# ATP20 – ATP synthase subunit g, mitochondrial in Saccharomyces cerevisiae

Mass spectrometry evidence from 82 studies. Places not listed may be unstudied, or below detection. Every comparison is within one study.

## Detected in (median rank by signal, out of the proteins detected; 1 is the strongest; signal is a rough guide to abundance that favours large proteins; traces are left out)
meiotic cells [no. 530 of 2600 (1 study)]
colonies [no. 720 of 2500 (1 study)]
cultured cells [no. 930 of 3200 (64 studies, middle half 490 to 1400)]

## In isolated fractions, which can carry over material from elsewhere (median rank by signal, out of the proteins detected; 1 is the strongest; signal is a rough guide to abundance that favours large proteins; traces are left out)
cultured cells, mitochondria [no. 120 of 2600 (7 studies, 41 to 740)]
cultured cells, 3,000 g pellet [no. 310 of 3900 (1 study)]
cultured cells, 1,000 g pellet [no. 360 of 3900 (1 study)]
cultured cells, nucleus [no. 620 of 3300 (1 study)]
cultured cells, vacuolar membrane [no. 600 of 2600 (1 study)]
cultured cells, insoluble fraction [no. 690 of 2800 (1 study)]
cultured cells, 6,000 g pellet [no. 840 of 4000 (1 study)]

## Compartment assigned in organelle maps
mitochondrion [yeast cells]

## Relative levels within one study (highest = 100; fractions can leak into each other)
fractions of cultured cells: carbonate-washed membranes 100, ER membranes, Rtn1 immunoisolation 60, crude membranes 39, whole 33
fractions of cultured cells: 3,000 g pellet 100, 1,000 g pellet 76, 6,000 g pellet 21, 12,000 g pellet 1

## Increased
spe1 deletion vs wild type, both under 6 h nitrogen starvation [Saccharomyces cerevisiae BY4741 yeast cells]: 1.5-fold (n=4)
rrp6 deletion vs wild type, both naive [Saccharomyces cerevisiae BY4741 rrp6 deletion cells vs Saccharomyces cerevisiae BY4741 wild-type cells]: 1.6-fold (n=4)
ethanol vs glucose as carbon source, wild type [Saccharomyces cerevisiae cells]: 14-fold (n=4)
oleate vs glucose as carbon source [whole cells of Saccharomyces cerevisiae strain BY4741]: 1.8-fold (n=4)

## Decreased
nitrogen limitation (C/N 50) vs carbon limitation [Saccharomyces cerevisiae chemostat cultures at dilution rate 0.2 per hour]: 1.4-fold (n=2)
NatA catalytic subunit (naa10) knockout vs wild type, both in synthetic complete medium at 30 °C [BY4741 yeast cells]: 2.7-fold (n=4)
NatA knockout vs wild type, both grown on glycerol [BY4741 yeast cells]: 1.6-fold (n=3)
42 °C for 30 min vs 25 °C, control strain [Saccharomyces cerevisiae anchor-away strain cells]: 1.8-fold (n=3)
2 h recovery vs YPE growth, wild type [Saccharomyces cerevisiae cells]: 1.7-fold (n=3)
10 h vs 0 h in sporulation medium [diploid SK1 budding yeast cells]: 1.7-fold (n=3)
PMR1 deletion vs wild type [Saccharomyces cerevisiae cells grown on synthetic minimal glucose medium for 24 h]: 1.4-fold (n=3)
8 mM DTT (2 h) vs untreated [whole-cell homogenate of Saccharomyces cerevisiae (strain SSY122) cells grown in SCD medium]: 1.6-fold (n=3)

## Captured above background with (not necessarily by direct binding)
Mic60-PA pull-down vs untagged wild-type control [Protein A affinity purifications from Saccharomyces cerevisiae mitochondria]: 4.1-fold (n=4)
intermembrane space APEX vs no APEX, wild type [streptavidin pull-downs of biotinylated proteins from isolated mitochondria of Saccharomyces cerevisiae]: 4.3-fold (n=4)
Aim11-HA pull-down vs empty vector [anti-HA immunoprecipitates from isolated mitochondria of Saccharomyces cerevisiae]: quantified only in Aim11-HA (n=2)